## ITM2B (Integral membrane protein 2), Canis lupus

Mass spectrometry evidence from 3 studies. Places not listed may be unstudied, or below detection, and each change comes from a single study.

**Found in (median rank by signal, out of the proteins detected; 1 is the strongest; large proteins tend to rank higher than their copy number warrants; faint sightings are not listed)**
  cerebrospinal fluid | #220 of 1000 (1 study)
  endothelial colony-forming cells | #2100 of 7200 (1 study)

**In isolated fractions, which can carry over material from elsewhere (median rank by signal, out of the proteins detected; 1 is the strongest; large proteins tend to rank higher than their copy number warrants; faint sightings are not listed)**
  cerebrospinal fluid, depleted of abundant proteins | #130 of 1100 (1 study)
  cerebrospinal fluid, SEC fraction 5 | #200 of 1200 (1 study)

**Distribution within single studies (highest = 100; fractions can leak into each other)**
  fractions of cerebrospinal fluid: depleted of abundant proteins 100, whole 62, SEC fraction 5 46, SEC fraction 4 8, down to extracellular vesicles 5

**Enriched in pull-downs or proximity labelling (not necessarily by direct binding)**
  claudin 14 pull-down vs GFP alone, in anti-GFP pull-downs from MDCK-C7 cells expressing tagged human claudins or GFP: 6-fold (n=4)
  claudin 15 pull-down vs GFP alone, in anti-GFP pull-downs from MDCK-C7 cells expressing tagged human claudins or GFP: 2.7-fold (n=4)
  claudin 18.2 pull-down vs GFP alone, in anti-GFP pull-downs from MDCK-C7 cells expressing tagged human claudins or GFP: 2-fold (n=4)

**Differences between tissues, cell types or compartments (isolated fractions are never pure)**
  SEC fraction 3 (EV-enriched) vs intact CSF, in pooled cerebrospinal fluid from dogs: 13-fold lower (n=3)
  SEC fraction 3 vs SEC fraction 5, in pooled cerebrospinal fluid from dogs: 20-fold lower (n=3)